Title: Tyrosinase (BmTyr) proximity labeling of the nucleus in human HEK293T cells (1 to 142 of 428)

BmTyr is a bacterial tyrosinase that uses bound copper to oxidise phenol-tagged probes into reactive quinones, which then attach covalently to nearby proteins. In this nuclear proteomics experiment, HEK293T cells expressing BmTyr were supplied with copper and a labeling probe. Tagged proteins were then enriched and compared with the same pull-down from untransfected cells, so the comparison measures enrichment over background binding rather than a change in protein levels.

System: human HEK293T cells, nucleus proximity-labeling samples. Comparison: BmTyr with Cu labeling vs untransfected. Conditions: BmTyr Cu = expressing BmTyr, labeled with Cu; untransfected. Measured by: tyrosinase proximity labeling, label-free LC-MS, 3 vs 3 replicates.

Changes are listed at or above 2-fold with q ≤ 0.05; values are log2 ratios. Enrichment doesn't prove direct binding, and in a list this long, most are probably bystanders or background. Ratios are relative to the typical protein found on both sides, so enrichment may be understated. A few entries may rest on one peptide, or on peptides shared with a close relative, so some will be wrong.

Of 981 proteins compared, 428 were enriched.

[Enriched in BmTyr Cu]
- TPX2 Targeting protein for Xklp2 — +5.6, 3/3 agree
- NUP155 Nuclear pore complex protein Nup155 — +5.4, 3/3 agree
- BCLAF1 Bcl-2-associated transcription factor 1 — +4.9, 3/3 agree
- RBM25 RNA-binding protein 25 — +4.8, 3/3 agree
- PELP1 Proline-, glutamic acid- and leucine-rich protein 1 — +4.6, 3/3 agree
- PNN Pinin — +4.6, 3/3 agree
- SON Protein SON — +4.6, 3/3 agree
- SAFB Scaffold attachment factor B1 — +4.5, 3/3 agree
- UHRF1 E3 ubiquitin-protein ligase UHRF1 — +4.4, 3/3 agree
- DEK Protein DEK — +4.3, 3/3 agree
- SRRM2 Serine/arginine repetitive matrix protein 2 — +4.3, 3/3 agree
- AHCTF1 Protein ELYS — +4.2, 3/3 agree
- DIDO1 Death-inducer obliterator 1 — +4.1, 3/3 agree
- SUGP2 SURP and G-patch domain-containing protein 2 — +4.1, 3/3 agree
- FUBP1 Far upstream element-binding protein 1 — +4.1, 3/3 agree
- CPSF6 Cleavage and polyadenylation specificity factor subunit 6 — +3.9, 3/3 agree
- NKRF NF-kappa-B-repressing factor — +3.8, 3/3 agree
- SYMPK Symplekin — +3.8, 3/3 agree
- NAT10 RNA cytidine acetyltransferase — +3.7, 3/3 agree
- KDM3B Lysine-specific demethylase 3B — +3.7, 3/3 agree
- RAD21 Double-strand-break repair protein rad21 homolog — +3.7, 3/3 agree
- RRP1B Ribosomal RNA processing protein 1 homolog B — +3.6, 3/3 agree
- SPEN Msx2-interacting protein — +3.6, 3/3 agree
- HELLS Lymphoid-specific helicase — +3.6, 3/3 agree
- PPM1G Protein phosphatase 1G — +3.6, 3/3 agree
- YLPM1 YLP motif-containing protein 1 — +3.6, 3/3 agree
- PPIG Peptidyl-prolyl cis-trans isomerase G — +3.6, 3/3 agree
- WIZ Protein Wiz — +3.5, 3/3 agree
- ZFR Zinc finger RNA-binding protein — +3.5, 3/3 agree
- SRSF1 Serine/arginine-rich splicing factor 1 — +3.5, 3/3 agree
- NUP133 Nuclear pore complex protein Nup133 — +3.4, 3/3 agree
- LARP7 La-related protein 7 — +3.4, 3/3 agree
- KPNA2 Importin subunit alpha-1 — +3.4, 3/3 agree
- LUC7L3 Luc7-like protein 3 — +3.3, 3/3 agree
- RANBP2 E3 SUMO-protein ligase RanBP2 — +3.3, 3/3 agree
- NOL6 Nucleolar protein 6 — +3.2, 3/3 agree
- VCP Transitional endoplasmic reticulum ATPase — +3.2, 3/3 agree
- KHDRBS1 KH domain-containing, RNA-binding, signal transduction-associated protein 1 — +3.2, 3/3 agree
- ARID2 AT-rich interactive domain-containing protein 2 — +3.1, 3/3 agree
- GTPBP4 GTP-binding protein 4 — +3.1, 3/3 agree
- CPSF3 Cleavage and polyadenylation specificity factor subunit 3 — +3.1, 3/3 agree
- TMPO Lamina-associated polypeptide 2, isoform alpha — +3.0, 3/3 agree
- RRP8 Ribosomal RNA-processing protein 8 — +3.0, 3/3 agree
- TCOF1 Treacle protein — +3.0, 3/3 agree
- IMMT MICOS complex subunit MIC60 — +2.9, 3/3 agree
- PPP1CA Serine/threonine-protein phosphatase PP1-alpha catalytic subunit — +2.9, 3/3 agree
- MCM7 DNA replication licensing factor MCM7 — +2.9, 3/3 agree
- DDX18 ATP-dependent RNA helicase DDX18 — +2.9, 3/3 agree
- UQCRC1 Cytochrome b-c1 complex subunit 1, mitochondrial — +2.9, 3/3 agree
- NOP56 Nucleolar protein 56 — +2.9, 3/3 agree
- KHSRP Far upstream element-binding protein 2 — +2.9, 3/3 agree
- CHAMP1 Chromosome alignment-maintaining phosphoprotein 1 — +2.9, 3/3 agree
- NUP98 Nuclear pore complex protein Nup98-Nup96 — +2.8, 3/3 agree
- NUP50 Nuclear pore complex protein Nup50 — +2.8, 3/3 agree
- TAGLN2 Transgelin-2 — +2.8, 3/3 agree
- BRIX1 Ribosome biogenesis protein BRX1 homolog — +2.8, 3/3 agree
- ESYT1 Extended synaptotagmin-1 — +2.8, 3/3 agree
- RARS1 Arginine--tRNA ligase, cytoplasmic — +2.8, 3/3 agree
- CSNK2A2 Casein kinase II subunit alpha' — +2.8, 3/3 agree
- NUMA1 Nuclear mitotic apparatus protein 1 — +2.8, 3/3 agree
- TPR Nucleoprotein TPR — +2.7, 3/3 agree
- PDCD11 Protein RRP5 homolog — +2.7, 3/3 agree
- U2SURP U2 snRNP-associated SURP motif-containing protein — +2.7, 3/3 agree
- WTAP Pre-mRNA-splicing regulator WTAP — +2.7, 3/3 agree
- UTP20 Small subunit processome component 20 homolog — +2.6, 3/3 agree
- PSIP1 PC4 and SFRS1-interacting protein — +2.6, 3/3 agree
- INTS3 Integrator complex subunit 3 — +2.6, 3/3 agree
- MACROH2A1 Core histone macro-H2A.1 — +2.6, 3/3 agree
- SMARCA5 SWI/SNF-related matrix-associated actin-dependent regulator of chromatin subfamily A member 5 — +2.6, 3/3 agree
- TOP2A DNA topoisomerase 2-alpha — +2.5, 3/3 agree
- RPRD2 Regulation of nuclear pre-mRNA domain-containing protein 2 — +2.5, 3/3 agree

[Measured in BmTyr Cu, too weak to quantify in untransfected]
- PRPF40A Pre-mRNA-processing factor 40 homolog A — 3/3 replicates
- TOP2B DNA topoisomerase 2-beta — 3/3 replicates
- CHERP Calcium homeostasis endoplasmic reticulum protein — 3/3 replicates
- BMS1 Ribosome biogenesis protein BMS1 homolog — 3/3 replicates
- LRRC59 Leucine-rich repeat-containing protein 59 — 3/3 replicates
- PHIP PH-interacting protein — 3/3 replicates
- DDX52 Probable ATP-dependent RNA helicase DDX52 — 3/3 replicates
- ZC3H11A Zinc finger CCCH domain-containing protein 11A — 3/3 replicates
- NCBP1 Nuclear cap-binding protein subunit 1 — 3/3 replicates
- RNF40 E3 ubiquitin-protein ligase BRE1B — 3/3 replicates
- CCDC86 Coiled-coil domain-containing protein 86 — 3/3 replicates
- RBM26 RNA-binding protein 26 — 3/3 replicates
- PHF3 PHD finger protein 3 — 3/3 replicates
- HMGB1 High mobility group protein B1 — 3/3 replicates
- EZH2 Histone-lysine N-methyltransferase EZH2 — 3/3 replicates
- BAZ2A Bromodomain adjacent to zinc finger domain protein 2A — 3/3 replicates
- TNPO1 Transportin-1 — 3/3 replicates
- MYL6 Myosin light polypeptide 6 — 3/3 replicates
- SUMO1 Small ubiquitin-related modifier 1 — 3/3 replicates
- TRIM33 E3 ubiquitin-protein ligase TRIM33 — 3/3 replicates
- NDC1 Nucleoporin NDC1 — 3/3 replicates
- PCF11 Pre-mRNA cleavage complex 2 protein Pcf11 — 3/3 replicates
- SCAF11 Protein SCAF11 — 3/3 replicates
- TASOR Protein TASOR — 3/3 replicates
- HNRNPLL Heterogeneous nuclear ribonucleoprotein L-like — 3/3 replicates
- RRP1 Ribosomal RNA processing protein 1 homolog A — 3/3 replicates
- DDX50 ATP-dependent RNA helicase DDX50 — 3/3 replicates
- ALYREF THO complex subunit 4 — 3/3 replicates
- NOL11 Nucleolar protein 11 — 3/3 replicates
- UTP6 U3 small nucleolar RNA-associated protein 6 homolog — 3/3 replicates
- NCAPD3 Condensin-2 complex subunit D3 — 3/3 replicates
- HLTF Helicase-like transcription factor — 3/3 replicates
- LAS1L Ribosomal biogenesis protein LAS1L — 3/3 replicates
- NOM1 Nucleolar MIF4G domain-containing protein 1 — 3/3 replicates
- CBX8 Chromobox protein homolog 8 — 3/3 replicates
- ZC3H18 Zinc finger CCCH domain-containing protein 18 — 3/3 replicates
- DYNLL1 Dynein light chain 1, cytoplasmic — 3/3 replicates
- AAAS Aladin — 3/3 replicates
- SCML2 Sex comb on midleg-like protein 2 — 3/3 replicates
- ZNF280C Zinc finger protein 280C — 3/3 replicates
- EHMT2 Histone-lysine N-methyltransferase EHMT2 — 3/3 replicates
- BOD1L1 Biorientation of chromosomes in cell division protein 1-like 1 — 3/3 replicates
- RPRD1A Regulation of nuclear pre-mRNA domain-containing protein 1A — 3/3 replicates
- SYNCRIP Heterogeneous nuclear ribonucleoprotein Q — 3/3 replicates
- GATAD2A Transcriptional repressor p66-alpha — 3/3 replicates
- SRBD1 S1 RNA-binding domain-containing protein 1 — 3/3 replicates
- FAF2 FAS-associated factor 2 — 3/3 replicates
- TPM3 Tropomyosin alpha-3 chain — 3/3 replicates
- CTPS1 CTP synthase 1 — 3/3 replicates
- NOP53 Ribosome biogenesis protein NOP53 — 3/3 replicates
- PITRM1 Presequence protease, mitochondrial — 3/3 replicates
- SFSWAP Splicing factor, suppressor of white-apricot homolog — 3/3 replicates
- SPTAN1 Spectrin alpha chain, non-erythrocytic 1 — 3/3 replicates
- NOC2L Nucleolar complex protein 2 homolog — 3/3 replicates
- POM121 Nuclear envelope pore membrane protein POM 121 — 3/3 replicates
- GATAD2B Transcriptional repressor p66-beta — 3/3 replicates
- THOC1 THO complex subunit 1 — 3/3 replicates
- EHMT1 Histone-lysine N-methyltransferase EHMT1 — 3/3 replicates
- SAMHD1 Deoxynucleoside triphosphate triphosphohydrolase SAMHD1 — 3/3 replicates
- RECQL ATP-dependent DNA helicase Q1 — 3/3 replicates
- GPKOW G-patch domain and KOW motifs-containing protein — 3/3 replicates
- SURF6 Surfeit locus protein 6 — 3/3 replicates
- MTHFD1L Monofunctional C1-tetrahydrofolate synthase, mitochondrial — 3/3 replicates
- SUN1 SUN domain-containing protein 1 — 3/3 replicates
- XPC DNA repair protein complementing XP-C cells — 3/3 replicates
- TTLL12 Tubulin--tyrosine ligase-like protein 12 — 3/3 replicates
- NSF Vesicle-fusing ATPase — 3/3 replicates
- OPA1 Dynamin-like GTPase OPA1, mitochondrial — 3/3 replicates
- CNN3 Calponin-3 — 3/3 replicates
- SUPT6H Transcription elongation factor SPT6 — 3/3 replicates
- CSTF2T Cleavage stimulation factor subunit 2 tau variant — 3/3 replicates

The most enriched proteins are almost all nuclear. They include nuclear pore components (NUP155, NUP98, NUP93, ELYS), speckle and splicing factors (SON, SRRM2, PNN, RBM25, SAFB) and chromatin regulators (UHRF1, HELLS, RAD21, DEK). Histones and ribosomal proteins were, on the whole, less enriched than typical nuclear proteins.